Protein abundance in human RPE1 cells arrested in G1 for two days with palbociclib (1 to 512 of 5633)

RPE1 is a telomerase-immortalized, non-transformed human retinal pigment epithelial cell line. Palbociclib inhibits CDK4 and CDK6, which blocks phosphorylation of RB and holds cells in G1 while they keep growing in mass. Here cells were lysed after two days of arrest, a short arrest before substantial cell enlargement.

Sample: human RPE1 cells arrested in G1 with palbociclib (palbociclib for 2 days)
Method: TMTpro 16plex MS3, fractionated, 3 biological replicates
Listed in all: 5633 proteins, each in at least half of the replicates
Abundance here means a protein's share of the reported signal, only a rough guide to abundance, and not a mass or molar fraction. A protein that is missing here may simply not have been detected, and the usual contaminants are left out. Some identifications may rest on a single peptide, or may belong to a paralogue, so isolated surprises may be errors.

| symbol | amount (%) |
| --- | --- |
| GAPDH | 1.8 |
| AHNAK | 1.4 |
| MYH9 | 1.3 |
| FLNA | 1.3 |
| ACTG1 | 1.3 |
| TUBA1B | 0.9 |
| PKM | 0.78 |
| HSPA8 | 0.76 |
| EEF2 | 0.76 |
| EEF1A1 | 0.73 |
| HSP90AB1 | 0.68 |
| VIM | 0.64 |
| DYNC1H1 | 0.59 |
| TLN1 | 0.55 |
| TUBB | 0.54 |
| PLEC | 0.54 |
| TGM2 | 0.53 |
| ACTN1 | 0.49 |
| ENO1 | 0.48 |
| HSP90B1 | 0.47 |
| KRT18 | 0.46 |
| VCL | 0.44 |
| ACTN4 | 0.44 |
| KRT8 | 0.44 |
| MSN | 0.44 |
| HSPD1 | 0.42 |
| MYOF | 0.41 |
| SPTAN1 | 0.4 |
| ANXA5 | 0.39 |
| ANXA6 | 0.38 |
| FLNB | 0.37 |
| P4HB | 0.37 |
| LDHA | 0.34 |
| HSP90AA1 | 0.34 |
| LMNA | 0.34 |
| ATP5F1A | 0.32 |
| SPTBN1 | 0.32 |
| CLTC | 0.3 |
| FASN | 0.29 |
| PFN1 | 0.29 |
| GDI2 | 0.29 |
| ALDOA | 0.28 |
| NCL | 0.27 |
| PRKDC | 0.27 |
| PPIA | 0.27 |
| VCP | 0.25 |
| CALR | 0.25 |
| TKT | 0.25 |
| RPS3 | 0.24 |
| XRCC6 | 0.24 |
| IQGAP1 | 0.24 |
| LGALS1 | 0.24 |
| CFL1 | 0.24 |
| NPM1 | 0.23 |
| RPL4 | 0.23 |
| PDIA3 | 0.23 |
| PGK1 | 0.22 |
| HSPA5 | 0.22 |
| ATP5F1B | 0.22 |
| UBA1 | 0.21 |
| CKAP4 | 0.21 |
| RRBP1 | 0.21 |
| EIF5A | 0.21 |
| XRCC5 | 0.21 |
| MVP | 0.2 |
| RACK1 | 0.2 |
| EZR | 0.2 |
| GCN1 | 0.2 |
| RPL10A | 0.2 |
| CAV1 | 0.2 |
| LRPPRC | 0.2 |
| CCT8 | 0.2 |
| YWHAE | 0.2 |
| PRDX4 | 0.19 |
| CCT3 | 0.19 |
| ACLY | 0.19 |
| PGAM1 | 0.19 |
| CTSD | 0.19 |
| TXNRD1 | 0.19 |
| G6PD | 0.19 |
| HSPA4 | 0.18 |
| EIF3A | 0.18 |
| RPLP0 | 0.18 |
| TALDO1 | 0.18 |
| TXN | 0.18 |
| TUBB4B | 0.18 |
| RPS2 | 0.18 |
| TPI1 | 0.18 |
| PRDX1 | 0.18 |
| ANXA1 | 0.18 |
| RPL6 | 0.18 |
| CANX | 0.17 |
| RPS17 | 0.17 |
| TCP1 | 0.17 |
| EIF4A1 | 0.17 |
| HNRNPA0 | 0.17 |
| CAP1 | 0.17 |
| LRP1 | 0.17 |
| RPL3 | 0.16 |
| MDH2 | 0.16 |
| ILF3 | 0.16 |
| DDX3X | 0.16 |
| SYNCRIP | 0.16 |
| HNRNPA2B1 | 0.16 |
| CCT2 | 0.16 |
| RPS19 | 0.15 |
| RPS13 | 0.15 |
| RPSA | 0.15 |
| RPL23 | 0.15 |
| COPA | 0.15 |
| HNRNPD | 0.15 |
| EEF1G | 0.15 |
| CAND1 | 0.15 |
| MYL12B | 0.15 |
| TAGLN2 | 0.15 |
| DHX9 | 0.15 |
| EIF4G1 | 0.15 |
| VDAC1 | 0.15 |
| ARF3 | 0.15 |
| HNRNPU | 0.15 |
| RPS3A | 0.14 |
| HDLBP | 0.14 |
| VDAC2 | 0.14 |
| TAGLN | 0.14 |
| NQO1 | 0.14 |
| PYGB | 0.14 |
| MAP1B | 0.14 |
| PLS3 | 0.13 |
| HNRNPR | 0.13 |
| RPN1 | 0.13 |
| CCT6A | 0.13 |
| MAP4 | 0.13 |
| RPS4X | 0.13 |
| MTHFD1 | 0.13 |
| TPM1 | 0.13 |
| RPL7A | 0.13 |
| RPL7 | 0.13 |
| HNRNPA1 | 0.13 |
| SLC25A6 | 0.13 |
| RPL18A | 0.13 |
| STIP1 | 0.13 |
| DDX5 | 0.13 |
| LDHB | 0.13 |
| NME2 | 0.12 |
| ARPC2 | 0.12 |
| PPA1 | 0.12 |
| HNRNPM | 0.12 |
| GPI | 0.12 |
| UGDH | 0.12 |
| PA2G4 | 0.12 |
| SERPINH1 | 0.12 |
| PPIB | 0.12 |
| SAR1A | 0.12 |
| CCT5 | 0.12 |
| RPL24 | 0.12 |
| ETFA | 0.12 |
| H4C1 | 0.12 |
| GANAB | 0.12 |
| CNN2 | 0.12 |
| UBE2N | 0.12 |
| RAN | 0.12 |
| NPEPPS | 0.12 |
| OLA1 | 0.11 |
| MACF1 | 0.11 |
| CORO1C | 0.11 |
| HYOU1 | 0.11 |
| UCHL1 | 0.11 |
| PGD | 0.11 |
| EIF3M | 0.11 |
| CCT4 | 0.11 |
| EPRS1 | 0.11 |
| HNRNPK | 0.11 |
| PSMD2 | 0.11 |
| EEF1D | 0.11 |
| HNRNPC | 0.11 |
| RPS7 | 0.11 |
| RARS1 | 0.11 |
| PABPC1 | 0.11 |
| EIF3CL | 0.11 |
| WDR1 | 0.11 |
| HK1 | 0.11 |
| RPL32 | 0.11 |
| SSB | 0.11 |
| YWHAZ | 0.11 |
| NT5E | 0.11 |
| RPS10 | 0.11 |
| PFKP | 0.1 |
| PRDX2 | 0.1 |
| HSPB1 | 0.1 |
| AP2B1 | 0.1 |
| PDCD6IP | 0.1 |
| PDIA4 | 0.1 |
| H2BC11 | 0.099 |
| COPG1 | 0.099 |
| HSPA9 | 0.099 |
| CLIC1 | 0.099 |
| PDLIM5 | 0.099 |
| PSME1 | 0.099 |
| RBMX | 0.098 |
| TUBB3 | 0.097 |
| RPL17 | 0.097 |
| RPL12 | 0.097 |
| KIF5B | 0.096 |
| KPNB1 | 0.096 |
| ATIC | 0.096 |
| RPL9 | 0.095 |
| RPL31 | 0.095 |
| SLC25A5 | 0.095 |
| NAP1L1 | 0.094 |
| RPL5 | 0.094 |
| RPS9 | 0.094 |
| HSPA1A | 0.094 |
| RPS14 | 0.093 |
| SEPTIN9 | 0.093 |
| TUBA1C | 0.093 |
| SEC31A | 0.092 |
| RPL14 | 0.092 |
| RPS25 | 0.092 |
| UBB | 0.091 |
| RPS18 | 0.09 |
| AHNAK2 | 0.089 |
| FSCN1 | 0.088 |
| GART | 0.088 |
| STRAP | 0.088 |
| ITGB1 | 0.088 |
| GSTO1 | 0.087 |
| EEA1 | 0.087 |
| EEF1B2 | 0.087 |
| PSMA6 | 0.087 |
| DSTN | 0.086 |
| PSMC5 | 0.086 |
| PSMD11 | 0.086 |
| COPB1 | 0.085 |
| KARS1 | 0.085 |
| DDX39B | 0.084 |
| TAF15 | 0.084 |
| HSPH1 | 0.084 |
| PSMA3 | 0.084 |
| S100A11 | 0.084 |
| CCT7 | 0.084 |
| MATR3 | 0.083 |
| RPS6 | 0.083 |
| CNN3 | 0.083 |
| GARS1 | 0.083 |
| RPS8 | 0.082 |
| TRIM28 | 0.082 |
| ITGA3 | 0.081 |
| IARS1 | 0.081 |
| TARS1 | 0.081 |
| PLOD2 | 0.08 |
| PAPSS2 | 0.08 |
| NONO | 0.08 |
| HADHA | 0.079 |
| HERC4 | 0.079 |
| RTCB | 0.078 |
| PPP2R1A | 0.078 |
| PRDX6 | 0.078 |
| HSP90AB2P | 0.078 |
| COPB2 | 0.078 |
| YWHAQ | 0.078 |
| PSMC3 | 0.077 |
| PSMD1 | 0.077 |
| ARCN1 | 0.077 |
| SFPQ | 0.077 |
| RPS20 | 0.077 |
| RANGAP1 | 0.076 |
| GSPT1 | 0.076 |
| XPO1 | 0.076 |
| OAT | 0.076 |
| RPS12 | 0.076 |
| TNPO1 | 0.075 |
| AHCY | 0.075 |
| DST | 0.075 |
| EIF3B | 0.075 |
| SHMT2 | 0.074 |
| SND1 | 0.074 |
| FH | 0.074 |
| DDB1 | 0.074 |
| RPL8 | 0.074 |
| ARF4 | 0.073 |
| PRPF8 | 0.073 |
| LMO7 | 0.073 |
| EIF3F | 0.073 |
| AP2A1 | 0.072 |
| LASP1 | 0.072 |
| KTN1 | 0.072 |
| ALDH18A1 | 0.072 |
| RPS23 | 0.072 |
| RPLP2 | 0.072 |
| ATP1A1 | 0.072 |
| SETSIP | 0.072 |
| CALM1 | 0.071 |
| PHB2 | 0.071 |
| SLC25A3 | 0.071 |
| ESYT1 | 0.071 |
| RPS16 | 0.071 |
| RPL34 | 0.071 |
| H1-4 | 0.071 |
| TXNDC5 | 0.071 |
| RPS15A | 0.071 |
| CAPRIN1 | 0.071 |
| BZW1 | 0.071 |
| RPS11 | 0.07 |
| CAVIN1 | 0.07 |
| DPYSL2 | 0.07 |
| SNRNP200 | 0.07 |
| TUBB6 | 0.069 |
| IDH2 | 0.069 |
| PSMA7 | 0.069 |
| RPL30 | 0.069 |
| AKAP12 | 0.069 |
| UAP1 | 0.069 |
| S100A13 | 0.068 |
| CYB5R3 | 0.068 |
| LARS1 | 0.068 |
| USP5 | 0.068 |
| PSMD13 | 0.067 |
| RPL10 | 0.067 |
| HINT1 | 0.067 |
| VARS1 | 0.067 |
| EHD1 | 0.066 |
| RPL15 | 0.066 |
| ACADVL | 0.066 |
| PRDX5 | 0.066 |
| HNRNPL | 0.065 |
| PSMC2 | 0.065 |
| CLIC4 | 0.065 |
| IPO5 | 0.065 |
| CS | 0.065 |
| DDX1 | 0.065 |
| NIBAN2 | 0.065 |
| ANXA11 | 0.065 |
| SBDS | 0.064 |
| ATP2A2 | 0.064 |
| PRKCSH | 0.064 |
| SF3B2 | 0.064 |
| ATL3 | 0.064 |
| DDX21 | 0.063 |
| LRRC59 | 0.063 |
| ADH5 | 0.063 |
| RUVBL1 | 0.063 |
| ACTR2 | 0.063 |
| PLIN3 | 0.063 |
| DCTN2 | 0.063 |
| ACTB | 0.062 |
| ECPAS | 0.062 |
| PSMA1 | 0.062 |
| EIF3I | 0.062 |
| PPP1CA | 0.062 |
| PAICS | 0.062 |
| TPT1 | 0.062 |
| RAB1A | 0.061 |
| HARS1 | 0.061 |
| ILF2 | 0.061 |
| GSTP1 | 0.061 |
| TFRC | 0.06 |
| PCBP1 | 0.06 |
| FN1 | 0.06 |
| ASPH | 0.06 |
| HNRNPAB | 0.06 |
| SERBP1 | 0.06 |
| DCTN1 | 0.059 |
| CTNNA1 | 0.059 |
| YARS1 | 0.059 |
| TRAP1 | 0.059 |
| TPR | 0.059 |
| IDH1 | 0.059 |
| EIF5B | 0.058 |
| RECQL | 0.058 |
| PYGL | 0.058 |
| MYL6 | 0.058 |
| DPYSL3 | 0.058 |
| ACTA2 | 0.058 |
| CALU | 0.058 |
| CSE1L | 0.057 |
| G3BP1 | 0.057 |
| EIF3L | 0.057 |
| ACTR3 | 0.057 |
| THBS1 | 0.057 |
| GOT2 | 0.057 |
| GLRX3 | 0.057 |
| GFPT1 | 0.056 |
| PNP | 0.056 |
| TUFM | 0.056 |
| RPL38 | 0.056 |
| RAI14 | 0.056 |
| RAB7A | 0.056 |
| EIF2S3 | 0.056 |
| OTUB1 | 0.056 |
| TWF1 | 0.055 |
| GLUD1 | 0.055 |
| PDIA6 | 0.055 |
| IGF2R | 0.055 |
| SRM | 0.055 |
| RHOC | 0.055 |
| NME1 | 0.054 |
| CACYBP | 0.054 |
| TPM2 | 0.054 |
| CTTN | 0.054 |
| COTL1 | 0.054 |
| SH3BGRL3 | 0.054 |
| PSMA5 | 0.054 |
| BTF3 | 0.053 |
| RPL11 | 0.053 |
| RPL27A | 0.053 |
| NAA15 | 0.053 |
| CAD | 0.052 |
| RSL1D1 | 0.052 |
| C1QBP | 0.052 |
| USP14 | 0.052 |
| YWHAG | 0.052 |
| CUL4B | 0.052 |
| CSDE1 | 0.052 |
| GBF1 | 0.051 |
| SNRPB | 0.051 |
| MYLK | 0.051 |
| CD44 | 0.051 |
| SLC3A2 | 0.051 |
| RPL23A | 0.051 |
| PARK7 | 0.051 |
| QARS1 | 0.05 |
| KLC1 | 0.05 |
| PTGES3 | 0.05 |
| UACA | 0.05 |
| H2AC4 | 0.05 |
| PSMC1 | 0.049 |
| PCNA | 0.049 |
| ALCAM | 0.049 |
| GNAI2 | 0.049 |
| ZYX | 0.049 |
| AKR1B1 | 0.049 |
| VAT1 | 0.049 |
| MYO1C | 0.049 |
| PTPN1 | 0.049 |
| DDX17 | 0.049 |
| ERP29 | 0.049 |
| LTA4H | 0.049 |
| CALD1 | 0.048 |
| CAPNS1 | 0.048 |
| PITRM1 | 0.048 |
| UGGT1 | 0.048 |
| CNDP2 | 0.048 |
| ARPC4 | 0.048 |
| PDLIM7 | 0.048 |
| PSMA4 | 0.047 |
| RPS5 | 0.047 |
| COPS2 | 0.047 |
| PEBP1 | 0.047 |
| PSMA2 | 0.047 |
| S100A6 | 0.047 |
| IMPDH2 | 0.047 |
| NEK7 | 0.046 |
| ADK | 0.046 |
| PTBP1 | 0.046 |
| AARS1 | 0.046 |
| IPO7 | 0.046 |
| PCBP2 | 0.046 |
| CTSA | 0.045 |
| SERPINE1 | 0.045 |
| PSMD3 | 0.045 |
| DNM1L | 0.045 |
| GMPS | 0.045 |
| UPF1 | 0.045 |
| FARSB | 0.045 |
| ATP6V1A | 0.044 |
| PHGDH | 0.044 |
| CAPN1 | 0.044 |
| SSRP1 | 0.044 |
| USP9Y | 0.044 |
| EPHA2 | 0.044 |
| UGP2 | 0.044 |
| FKBP4 | 0.044 |
| SEPTIN7 | 0.044 |
| NLN | 0.044 |
| UBE2V2 | 0.044 |
| UBR4 | 0.044 |
| PRDX3 | 0.043 |
| SF3B3 | 0.043 |
| RTRAF | 0.043 |
| PSMD12 | 0.043 |
| ATP5F1C | 0.043 |
| RPL21 | 0.043 |
| CTNND1 | 0.043 |
| ACTR1A | 0.043 |
| VDAC3 | 0.043 |
| STAT1 | 0.043 |
| LMNB1 | 0.043 |
| MYH10 | 0.043 |
| RPL13A | 0.043 |
| NUMA1 | 0.043 |
| SARS1 | 0.042 |
| MDH1 | 0.042 |
| ARPC3 | 0.042 |
| TPM3 | 0.042 |
| PDCD11 | 0.042 |
| HNRNPH1 | 0.042 |
| GLG1 | 0.042 |
| CKAP5 | 0.042 |
| DHX15 | 0.042 |
| CYCS | 0.042 |
| EIF4B | 0.042 |
| ARL3 | 0.042 |
| EPB41L2 | 0.042 |
| PSAP | 0.041 |
| ADAR | 0.041 |
| SEPTIN11 | 0.041 |
| H3-3A | 0.041 |
| RNH1 | 0.041 |
| PSMB5 | 0.041 |
| PRMT1 | 0.041 |
| ABCE1 | 0.041 |
| MAPK1 | 0.041 |

The most abundant proteins are glycolytic enzymes, translation factors, chaperones and cytoskeletal proteins such as GAPDH, EEF2, HSPA8, actin, tubulin, filamins and myosin-9. The epithelial keratins KRT8 and KRT18 rank high alongside vimentin, which fits this epithelial line.